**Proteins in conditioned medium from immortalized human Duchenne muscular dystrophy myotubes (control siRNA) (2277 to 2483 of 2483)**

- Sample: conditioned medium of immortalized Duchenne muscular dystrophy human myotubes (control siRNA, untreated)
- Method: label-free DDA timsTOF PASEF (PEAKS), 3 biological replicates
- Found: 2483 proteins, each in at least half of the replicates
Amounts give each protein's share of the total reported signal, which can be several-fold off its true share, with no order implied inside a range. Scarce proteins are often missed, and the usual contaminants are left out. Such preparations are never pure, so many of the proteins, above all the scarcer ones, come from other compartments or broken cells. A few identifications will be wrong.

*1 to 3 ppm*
{"Symbol": "AAGAB", "Name": "Alpha- and gamma-adaptin-binding protein p34", "Usual location": "cytoplasm and cytosol"}
{"Symbol": "AAK1", "Name": "AP2-associated protein kinase 1", "Usual location": "cell membrane and membrane"}
{"Symbol": "ABRAXAS2", "Name": "BRISC complex subunit Abraxas 2", "Usual location": "cytoplasm and nucleus"}
{"Symbol": "ACAN", "Name": "Aggrecan core protein", "Usual location": "secreted and extracellular space"}
{"Symbol": "ACO1", "Name": "Cytoplasmic aconitate hydratase", "Usual location": "cytoplasm and cytosol"}
{"Symbol": "ACP2", "Name": "Lysosomal acid phosphatase", "Usual location": "lysosome"}
{"Symbol": "ACTR1B", "Name": "Beta-centractin", "Usual location": "cytoplasm and cytoskeleton"}
{"Symbol": "AFAP1L1", "Name": "Actin filament-associated protein 1-like 1", "Usual location": "cytoplasm and cell projection"}
{"Symbol": "AK5", "Name": "Adenylate kinase isoenzyme 5", "Usual location": "cytoplasm"}
{"Symbol": "AKR1C2", "Name": "Aldo-keto reductase family 1 member C2", "Usual location": "cytoplasm and cytosol"}
{"Symbol": "ANGPTL4", "Name": "Angiopoietin-related protein 4", "Usual location": "secreted and extracellular space"}
{"Symbol": "ANP32A", "Name": "Acidic leucine-rich nuclear phosphoprotein 32 family member A", "Usual location": "nucleus and cytoplasm"}
{"Symbol": "AP3D1", "Name": "AP-3 complex subunit delta-1", "Usual location": "cytoplasm and Golgi"}
{"Symbol": "AP3M1", "Name": "AP-3 complex subunit mu-1", "Usual location": "Golgi and cytoplasmic vesicle membrane"}
{"Symbol": "ARFGAP1", "Name": "ADP-ribosylation factor GTPase-activating protein 1", "Usual location": "cytoplasm and Golgi"}
{"Symbol": "ARHGEF6", "Name": "Rho guanine nucleotide exchange factor 6", "Usual location": "cell projection and lamellipodium"}
{"Symbol": "ARL6IP1", "Name": "ADP-ribosylation factor-like protein 6-interacting protein 1", "Usual location": "endomembrane system and endoplasmic reticulum"}
{"Symbol": "ARL8A", "Name": "ADP-ribosylation factor-like protein 8A", "Usual location": "late endosome membrane and lysosome"}
{"Symbol": "ARPP21", "Name": "cAMP-regulated phosphoprotein 21", "Usual location": "cytoplasm"}
{"Symbol": "AS3MT", "Name": "Arsenite methyltransferase", "Usual location": "cytoplasm and cytosol"}
{"Symbol": "ASAP2", "Name": "Arf-GAP with SH3 domain, ANK repeat and PH domain-containing protein 2", "Usual location": "cytoplasm and Golgi"}
{"Symbol": "ATF6", "Name": "Cyclic AMP-dependent transcription factor ATF-6 alpha", "Usual location": "endoplasmic reticulum and Golgi"}
{"Symbol": "BRCC3", "Name": "Lys-63-specific deubiquitinase BRCC36", "Usual location": "nucleus and cytoplasm"}
{"Symbol": "BTF3", "Name": "Transcription factor BTF3", "Usual location": "cytoplasm and nucleus"}
{"Symbol": "C12orf57", "Name": "Protein C10", "Usual location": "cytoplasm"}
{"Symbol": "C19orf25", "Name": "UPF0449 protein C19orf25", "Usual location": ""}
{"Symbol": "C4A", "Name": "Complement C4-A", "Usual location": "secreted and synapse"}
{"Symbol": "CCDC25", "Name": "Coiled-coil domain-containing protein 25", "Usual location": "cell membrane and endomembrane system"}
{"Symbol": "CCDC86", "Name": "Coiled-coil domain-containing protein 86", "Usual location": "nucleus and chromosome"}
{"Symbol": "CCN3", "Name": "CCN family member 3", "Usual location": "secreted and cytoplasm"}
{"Symbol": "CCNY", "Name": "Cyclin-Y", "Usual location": "cell membrane and nucleus"}
{"Symbol": "CD2AP", "Name": "CD2-associated protein", "Usual location": "cytoplasm and cytoskeleton"}
{"Symbol": "CDC26", "Name": "Anaphase-promoting complex subunit CDC26", "Usual location": "nucleus"}
{"Symbol": "CDKN2B", "Name": "Cyclin-dependent kinase 4 inhibitor B", "Usual location": "cytoplasm"}
{"Symbol": "CHMP1B", "Name": "Charged multivesicular body protein 1b", "Usual location": "cytoplasm and cytosol"}
{"Symbol": "CLIC6", "Name": "Chloride intracellular channel protein 6", "Usual location": "cytoplasm and cell membrane"}
{"Symbol": "CNOT1", "Name": "CCR4-NOT transcription complex subunit 1", "Usual location": "cytoplasm and p-body"}
{"Symbol": "COMMD8", "Name": "COMM domain-containing protein 8", "Usual location": "cytoplasm and nucleus"}
{"Symbol": "COPZ2", "Name": "Coatomer subunit zeta-2", "Usual location": "cytoplasm and endoplasmic reticulum"}
{"Symbol": "CSNK2A3", "Name": "Casein kinase II subunit alpha 3", "Usual location": ""}
{"Symbol": "CSTF2T", "Name": "Cleavage stimulation factor subunit 2 tau variant", "Usual location": "nucleus"}
{"Symbol": "CUL4A", "Name": "Cullin-4A", "Usual location": ""}
{"Symbol": "CUTC", "Name": "Copper homeostasis protein cutC homolog", "Usual location": "cytoplasm and nucleus"}
{"Symbol": "DCBLD1", "Name": "Discoidin, CUB and LCCL domain-containing protein 1", "Usual location": "membrane"}
{"Symbol": "DDR2", "Name": "Discoidin domain-containing receptor 2", "Usual location": "cell membrane"}
{"Symbol": "DDX3X", "Name": "ATP-dependent RNA helicase DDX3X", "Usual location": "cell membrane and nucleus"}
{"Symbol": "DMD", "Name": "Dystrophin", "Usual location": "cell membrane and sarcolemma"}
{"Symbol": "DNAJB3", "Name": "DnaJ homolog subfamily B member 3", "Usual location": ""}
{"Symbol": "DNASE1L1", "Name": "Deoxyribonuclease-1-like 1", "Usual location": "endoplasmic reticulum"}
{"Symbol": "EFL1", "Name": "Elongation factor-like GTPase 1", "Usual location": ""}
{"Symbol": "EIF1AY", "Name": "Eukaryotic translation initiation factor 1A, Y-chromosomal", "Usual location": "cytoplasm"}
{"Symbol": "EPPK1", "Name": "Epiplakin", "Usual location": "cytoplasm and cytoskeleton"}
{"Symbol": "ERBIN", "Name": "Erbin", "Usual location": "cell junction and hemidesmosome"}
{"Symbol": "ESYT2", "Name": "Extended synaptotagmin-2", "Usual location": "cell membrane and endoplasmic reticulum"}
{"Symbol": "ETFB", "Name": "Electron transfer flavoprotein subunit beta", "Usual location": "mitochondrion"}
{"Symbol": "EXOC4", "Name": "Exocyst complex component 4", "Usual location": "midbody and midbody ring"}
{"Symbol": "EXOSC2", "Name": "Exosome complex component RRP4", "Usual location": "cytoplasm and nucleus"}
{"Symbol": "EXOSC9", "Name": "Exosome complex component RRP45", "Usual location": "cytoplasm and nucleus"}
{"Symbol": "FAF2", "Name": "FAS-associated factor 2", "Usual location": "cytoplasm and lipid droplet"}
{"Symbol": "FBLN5", "Name": "Fibulin-5", "Usual location": "secreted and extracellular space"}
{"Symbol": "FIS1", "Name": "Mitochondrial fission 1 protein", "Usual location": "mitochondrion and peroxisome"}
{"Symbol": "FLT4", "Name": "Vascular endothelial growth factor receptor 3", "Usual location": "cell membrane and cytoplasm"}
{"Symbol": "FNDC1", "Name": "Fibronectin type III domain-containing protein 1", "Usual location": "secreted"}
{"Symbol": "GALK1", "Name": "Galactokinase", "Usual location": ""}
{"Symbol": "GMPS", "Name": "GMP synthase [glutamine-hydrolyzing]", "Usual location": "cytoplasm and cytosol"}
{"Symbol": "GOLGA2", "Name": "Golgin subfamily A member 2", "Usual location": "Golgi and endoplasmic reticulum"}
{"Symbol": "GOSR1", "Name": "Golgi SNAP receptor complex member 1", "Usual location": "Golgi"}
{"Symbol": "GPRC5B", "Name": "G-protein coupled receptor family C group 5 member B", "Usual location": "cell membrane and cytoplasmic vesicle membrane"}
{"Symbol": "GPX4", "Name": "Phospholipid hydroperoxide glutathione peroxidase GPX4", "Usual location": "mitochondrion and cytoplasm"}
{"Symbol": "GTF2F1", "Name": "General transcription factor IIF subunit 1", "Usual location": "nucleus"}
{"Symbol": "GTF2F2", "Name": "General transcription factor IIF subunit 2", "Usual location": "nucleus"}
{"Symbol": "GUSB", "Name": "Beta-glucuronidase", "Usual location": "lysosome"}
{"Symbol": "H2BC26", "Name": "Histone H2B type 3-B", "Usual location": "nucleus and chromosome"}
{"Symbol": "HAPLN3", "Name": "Hyaluronan and proteoglycan link protein 3", "Usual location": "secreted and extracellular space"}
{"Symbol": "HMGA1", "Name": "High mobility group protein HMG-I/HMG-Y", "Usual location": "nucleus and chromosome"}
{"Symbol": "HMOX2", "Name": "Heme oxygenase 2", "Usual location": "microsome membrane and endoplasmic reticulum"}
{"Symbol": "HS1BP3", "Name": "HCLS1-binding protein 3", "Usual location": ""}
{"Symbol": "HSPBP1", "Name": "Hsp70-binding protein 1", "Usual location": ""}
{"Symbol": "IFIT5", "Name": "Interferon-induced protein with tetratricopeptide repeats 5", "Usual location": "cell projection and ruffle membrane"}
{"Symbol": "IGF2BP2", "Name": "Insulin-like growth factor 2 mRNA-binding protein 2", "Usual location": "nucleus and cytoplasm"}
{"Symbol": "IMPACT", "Name": "Protein IMPACT", "Usual location": "cytoplasm"}
{"Symbol": "IQGAP2", "Name": "Ras GTPase-activating-like protein IQGAP2", "Usual location": ""}
{"Symbol": "ITGA5", "Name": "Integrin alpha-5", "Usual location": "cell membrane and cell junction"}
{"Symbol": "ITM2C", "Name": "Integral membrane protein 2C", "Usual location": "lysosome and cell membrane"}
{"Symbol": "KANK2", "Name": "KN motif and ankyrin repeat domain-containing protein 2", "Usual location": "cytoplasm and mitochondrion"}
{"Symbol": "KAZALD1", "Name": "Kazal-type serine protease inhibitor domain-containing protein 1", "Usual location": "secreted and extracellular space"}
{"Symbol": "KCT2", "Name": "Keratinocyte-associated transmembrane protein 2", "Usual location": "membrane"}
{"Symbol": "KIF13B", "Name": "Kinesin-like protein KIF13B", "Usual location": "cytoplasm and cytoskeleton"}
{"Symbol": "KIF1B", "Name": "Kinesin-like protein KIF1B", "Usual location": "cytoplasm and cytoskeleton"}
{"Symbol": "KIRREL1", "Name": "Kin of IRRE-like protein 1", "Usual location": "cell membrane"}
{"Symbol": "LIMD1", "Name": "LIM domain-containing protein 1", "Usual location": "cytoplasm and nucleus"}
{"Symbol": "LMAN1", "Name": "Protein ERGIC-53", "Usual location": "endoplasmic reticulum and Golgi"}
{"Symbol": "LNPK", "Name": "Endoplasmic reticulum junction formation protein lunapark", "Usual location": "endoplasmic reticulum"}
{"Symbol": "MACROD1", "Name": "ADP-ribose glycohydrolase MACROD1", "Usual location": "nucleus"}
{"Symbol": "MAP2K2", "Name": "Dual specificity mitogen-activated protein kinase kinase 2", "Usual location": "cytoplasm and membrane"}
{"Symbol": "MAPK10", "Name": "Mitogen-activated protein kinase 10", "Usual location": "cytoplasm and membrane"}
{"Symbol": "MECP2", "Name": "Methyl-CpG-binding protein 2", "Usual location": "nucleus"}
{"Symbol": "MEMO1", "Name": "Protein MEMO1", "Usual location": ""}
{"Symbol": "MGAT1", "Name": "Alpha-1,3-mannosyl-glycoprotein 2-beta-N-acetylglucosaminyltransferase", "Usual location": "Golgi and cytoplasm"}
{"Symbol": "MMP10", "Name": "Stromelysin-2", "Usual location": "secreted and extracellular space"}
{"Symbol": "MYH7B", "Name": "Myosin-7B", "Usual location": "membrane"}
{"Symbol": "MYO18B", "Name": "Unconventional myosin-XVIIIb", "Usual location": "cytoplasm and nucleus"}
{"Symbol": "MYO1B", "Name": "Unconventional myosin-Ib", "Usual location": ""}
{"Symbol": "NAP1L5", "Name": "Nucleosome assembly protein 1-like 5", "Usual location": "nucleus"}
{"Symbol": "NCDN", "Name": "Neurochondrin", "Usual location": "cytoplasm and cytosol"}
{"Symbol": "NCSTN", "Name": "Nicastrin", "Usual location": "membrane and cytoplasmic vesicle membrane"}
{"Symbol": "NDUFA2", "Name": "NADH dehydrogenase [ubiquinone] 1 alpha subcomplex subunit 2", "Usual location": "mitochondrion"}
{"Symbol": "NDUFV2", "Name": "NADH dehydrogenase [ubiquinone] flavoprotein 2, mitochondrial", "Usual location": "mitochondrion"}
{"Symbol": "NECAP2", "Name": "Adaptin ear-binding coat-associated protein 2", "Usual location": "cytoplasmic vesicle and clathrin-coated vesicle membrane"}
{"Symbol": "NUP62", "Name": "Nuclear pore glycoprotein p62", "Usual location": "nucleus and nuclear pore complex"}
{"Symbol": "NUP98", "Name": "Nuclear pore complex protein Nup98-Nup96", "Usual location": "nucleus and nuclear pore complex"}
{"Symbol": "NXPE3", "Name": "NXPE family member 3", "Usual location": "secreted"}
{"Symbol": "OAT", "Name": "Ornithine aminotransferase, mitochondrial", "Usual location": "mitochondrion"}
{"Symbol": "OGFR", "Name": "Opioid growth factor receptor", "Usual location": "cytoplasm and nucleus"}
{"Symbol": "PAPSS1", "Name": "Bifunctional 3'-phosphoadenosine 5'-phosphosulfate synthase 1", "Usual location": ""}
{"Symbol": "PARP4", "Name": "Protein mono-ADP-ribosyltransferase PARP4", "Usual location": "cytoplasm and nucleus"}
{"Symbol": "PCDH9", "Name": "Protocadherin-9", "Usual location": "cell membrane"}
{"Symbol": "PCDHB4", "Name": "Protocadherin beta-4", "Usual location": "cell membrane"}
{"Symbol": "PCDHB8", "Name": "Protocadherin beta-8", "Usual location": "cell membrane"}
{"Symbol": "PDE6D", "Name": "Retinal rod rhodopsin-sensitive cGMP 3',5'-cyclic phosphodiesterase subunit delta", "Usual location": "cytoplasm and cytosol"}
{"Symbol": "PEX19", "Name": "Peroxisomal biogenesis factor 19", "Usual location": "cytoplasm and peroxisome"}
{"Symbol": "PGRMC2", "Name": "Membrane-associated progesterone receptor component 2", "Usual location": "membrane and nucleus"}
{"Symbol": "PIP4K2B", "Name": "Phosphatidylinositol 5-phosphate 4-kinase type-2 beta", "Usual location": "endoplasmic reticulum and cell membrane"}
{"Symbol": "PLAUR", "Name": "Urokinase plasminogen activator surface receptor", "Usual location": "cell membrane and cell projection"}
{"Symbol": "PODXL", "Name": "Podocalyxin", "Usual location": "apical cell membrane and cell projection"}
{"Symbol": "POLR2G", "Name": "DNA-directed RNA polymerase II subunit RPB7", "Usual location": "nucleus"}
{"Symbol": "POLR2M", "Name": "DNA-directed RNA polymerase II subunit GRINL1A, isoforms 4/5", "Usual location": ""}
{"Symbol": "PPIH", "Name": "Peptidyl-prolyl cis-trans isomerase H", "Usual location": "nucleus and cytoplasm"}
{"Symbol": "PPIL4", "Name": "Peptidyl-prolyl cis-trans isomerase-like 4", "Usual location": "nucleus"}
{"Symbol": "PPM1B", "Name": "Protein phosphatase 1B", "Usual location": "cytoplasm and cytosol"}
{"Symbol": "PPP6R3", "Name": "Serine/threonine-protein phosphatase 6 regulatory subunit 3", "Usual location": "cytoplasm and nucleus"}
{"Symbol": "PPT2", "Name": "Lysosomal thioesterase PPT2", "Usual location": "lysosome"}
{"Symbol": "PSMG4", "Name": "Proteasome assembly chaperone 4", "Usual location": ""}
{"Symbol": "PTPRM", "Name": "Receptor-type tyrosine-protein phosphatase mu", "Usual location": "cell membrane"}
{"Symbol": "PYCARD", "Name": "Apoptosis-associated speck-like protein containing a CARD", "Usual location": "cytoplasm and inflammasome"}
{"Symbol": "RAB5B", "Name": "Ras-related protein Rab-5B", "Usual location": "cell membrane and early endosome membrane"}
{"Symbol": "RALB", "Name": "Ras-related protein Ral-B", "Usual location": "cell membrane and midbody"}
{"Symbol": "RANBP2", "Name": "E3 SUMO-protein ligase RanBP2", "Usual location": "nucleus and nuclear pore complex"}
{"Symbol": "RCC2", "Name": "Protein RCC2", "Usual location": "nucleus and nucleolus"}
{"Symbol": "RILPL1", "Name": "RILP-like protein 1", "Usual location": "cytoplasm and cytosol"}
{"Symbol": "RPL34", "Name": "Large ribosomal subunit protein eL34", "Usual location": "cytoplasm and cytosol"}
{"Symbol": "RPS27L", "Name": "Ribosomal protein eS27-like", "Usual location": ""}
{"Symbol": "RRAGB", "Name": "Ras-related GTP-binding protein B", "Usual location": "cytoplasm and lysosome"}
{"Symbol": "RRS1", "Name": "Ribosome biogenesis regulatory protein homolog", "Usual location": "nucleus and nucleolus"}
{"Symbol": "SART1", "Name": "U4/U6.U5 tri-snRNP-associated protein 1", "Usual location": "nucleus"}
{"Symbol": "SCRIB", "Name": "Protein scribble homolog", "Usual location": "cell membrane and cell junction"}
{"Symbol": "SEC16A", "Name": "Protein transport protein Sec16A", "Usual location": "endoplasmic reticulum and Golgi"}
{"Symbol": "SEMA3B", "Name": "Semaphorin-3B", "Usual location": "secreted and endoplasmic reticulum"}
{"Symbol": "SEPTIN6", "Name": "Septin-6", "Usual location": "cytoplasm and cytoskeleton"}
{"Symbol": "SLC12A4", "Name": "Solute carrier family 12 member 4", "Usual location": "cell membrane"}
{"Symbol": "SLC1A5", "Name": "Neutral amino acid transporter B(0)", "Usual location": "cell membrane and melanosome"}
{"Symbol": "SLC2A1", "Name": "Solute carrier family 2, facilitated glucose transporter member 1", "Usual location": "cell membrane and melanosome"}
{"Symbol": "SMAP", "Name": "Small acidic protein", "Usual location": ""}
{"Symbol": "SMG9", "Name": "Nonsense-mediated mRNA decay factor SMG9", "Usual location": ""}
{"Symbol": "SMU1", "Name": "WD40 repeat-containing protein SMU1", "Usual location": "cytoplasm and nucleus"}
{"Symbol": "SNX17", "Name": "Sorting nexin-17", "Usual location": "cytoplasm and early endosome"}
{"Symbol": "SPRYD4", "Name": "SPRY domain-containing protein 4", "Usual location": ""}
{"Symbol": "SRP19", "Name": "Signal recognition particle 19 kDa protein", "Usual location": "cytoplasm and nucleus"}
{"Symbol": "SRRM1", "Name": "Serine/arginine repetitive matrix protein 1", "Usual location": "nucleus"}
{"Symbol": "SRSF9", "Name": "Serine/arginine-rich splicing factor 9", "Usual location": "nucleus"}
{"Symbol": "ST8SIA4", "Name": "CMP-N-acetylneuraminate-poly-alpha-2,8-sialyltransferase", "Usual location": "Golgi and secreted"}
{"Symbol": "STAM2", "Name": "Signal transducing adapter molecule 2", "Usual location": "cytoplasm and early endosome membrane"}
{"Symbol": "STBD1", "Name": "Starch-binding domain-containing protein 1", "Usual location": "preautophagosomal structure membrane and endoplasmic reticulum"}
{"Symbol": "TACC1", "Name": "Transforming acidic coiled-coil-containing protein 1", "Usual location": "cytoplasm and nucleus"}
{"Symbol": "TBC1D10B", "Name": "TBC1 domain family member 10B", "Usual location": "cytoplasm and cell membrane"}
{"Symbol": "TBCEL", "Name": "Tubulin-specific chaperone cofactor E-like protein", "Usual location": "cytoplasm and cytoskeleton"}
{"Symbol": "TCEA2", "Name": "Transcription elongation factor A protein 2", "Usual location": "nucleus"}
{"Symbol": "TFCP2", "Name": "Alpha-globin transcription factor CP2", "Usual location": "nucleus"}
{"Symbol": "TGM2", "Name": "Protein-glutamine gamma-glutamyltransferase 2", "Usual location": "cytoplasm and cytosol"}
{"Symbol": "TNFAIP2", "Name": "Tumor necrosis factor alpha-induced protein 2", "Usual location": ""}
{"Symbol": "TOR1AIP1", "Name": "Torsin-1A-interacting protein 1", "Usual location": "nucleus"}
{"Symbol": "TOR1AIP2", "Name": "Torsin-1A-interacting protein 2", "Usual location": "endoplasmic reticulum and nucleus"}
{"Symbol": "TPST1", "Name": "Protein-tyrosine sulfotransferase 1", "Usual location": "Golgi"}
{"Symbol": "TRAP1", "Name": "Heat shock protein 75 kDa, mitochondrial", "Usual location": "mitochondrion"}
{"Symbol": "TSC22D3", "Name": "TSC22 domain family protein 3", "Usual location": "cytoplasm and nucleus"}
{"Symbol": "TTC13", "Name": "Tetratricopeptide repeat protein 13", "Usual location": ""}
{"Symbol": "TXNDC15", "Name": "Thioredoxin domain-containing protein 15", "Usual location": "cell projection and cilium membrane"}
{"Symbol": "TXNDC9", "Name": "Thioredoxin domain-containing protein 9", "Usual location": "cytoplasm and nucleus"}
{"Symbol": "UAP1L1", "Name": "UDP-N-acetylhexosamine pyrophosphorylase-like protein 1", "Usual location": ""}
{"Symbol": "UBE2J1", "Name": "Ubiquitin-conjugating enzyme E2 J1", "Usual location": "endoplasmic reticulum"}
{"Symbol": "UBE2R2", "Name": "Ubiquitin-conjugating enzyme E2 R2", "Usual location": ""}
{"Symbol": "UBR4", "Name": "E3 ubiquitin-protein ligase UBR4", "Usual location": "cytoplasm and cytoskeleton"}
{"Symbol": "VPS4A", "Name": "Vacuolar protein sorting-associated protein 4A", "Usual location": "late endosome membrane and midbody"}
{"Symbol": "VPS4B", "Name": "Vacuolar protein sorting-associated protein 4B", "Usual location": "late endosome membrane"}
{"Symbol": "VTI1A", "Name": "Vesicle transport through interaction with t-SNAREs homolog 1A", "Usual location": "cytoplasmic vesicle and Golgi"}
{"Symbol": "WDFY1", "Name": "WD repeat and FYVE domain-containing protein 1", "Usual location": "early endosome"}
{"Symbol": "WDR44", "Name": "WD repeat-containing protein 44", "Usual location": "cytoplasm and cytosol"}
{"Symbol": "XXYLT1", "Name": "Xyloside xylosyltransferase 1", "Usual location": "endoplasmic reticulum"}

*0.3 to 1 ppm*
{"Gene": "AKT2", "Description": "RAC-beta serine/threonine-protein kinase", "Usual location": "cytoplasm and nucleus"}
{"Gene": "BCCIP", "Description": "BRCA2 and CDKN1A-interacting protein", "Usual location": "nucleus and cytoplasm"}
{"Gene": "C1orf50", "Description": "Uncharacterized protein C1orf50", "Usual location": ""}
{"Gene": "CHN1", "Description": "N-chimaerin", "Usual location": ""}
{"Gene": "GNPNAT1", "Description": "Glucosamine 6-phosphate N-acetyltransferase", "Usual location": "Golgi and endosome membrane"}
{"Gene": "HEXIM1", "Description": "Protein HEXIM1", "Usual location": "nucleus and cytoplasm"}
{"Gene": "IFT27", "Description": "Intraflagellar transport protein 27 homolog", "Usual location": "cell projection and cilium"}
{"Gene": "ITGB5", "Description": "Integrin beta-5", "Usual location": "cell membrane"}
{"Gene": "LANCL2", "Description": "LanC-like protein 2", "Usual location": "nucleus and cytoplasm"}
{"Gene": "NIFK", "Description": "MKI67 FHA domain-interacting nucleolar phosphoprotein", "Usual location": "nucleus and nucleolus"}
{"Gene": "PCYT1B", "Description": "Choline-phosphate cytidylyltransferase B", "Usual location": "cytoplasm and endoplasmic reticulum"}
{"Gene": "PIP4K2A", "Description": "Phosphatidylinositol 5-phosphate 4-kinase type-2 alpha", "Usual location": "cell membrane and nucleus"}
{"Gene": "RAB4A", "Description": "Ras-related protein Rab-4A", "Usual location": "membrane and cytoplasm"}
{"Gene": "RANBP9", "Description": "Ran-binding protein 9", "Usual location": "cytoplasm and nucleus"}
{"Gene": "SERINC1", "Description": "Serine incorporator 1", "Usual location": "endoplasmic reticulum"}
{"Gene": "SNX4", "Description": "Sorting nexin-4", "Usual location": "early endosome membrane"}
{"Gene": "TCAF1", "Description": "TRPM8 channel-associated factor 1", "Usual location": "cell membrane"}
{"Gene": "TIMM9", "Description": "Mitochondrial import inner membrane translocase subunit Tim9", "Usual location": "mitochondrion"}
{"Gene": "UACA", "Description": "Uveal autoantigen with coiled-coil domains and ankyrin repeats", "Usual location": "nucleus and cytoplasm"}